# Homo sapiens A8K2S1 – Phospholipase A2

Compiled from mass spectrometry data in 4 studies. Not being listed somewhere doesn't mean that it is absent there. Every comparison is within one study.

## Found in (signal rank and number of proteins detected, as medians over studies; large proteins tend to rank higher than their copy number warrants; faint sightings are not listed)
coronary artery smooth muscle cells  rank 220 of 3600 (2 studies, 120 to 330)
AML cells  rank 2500 of 5700 (1 study)
craniopharyngioma  rank 2700 of 5300 (1 study)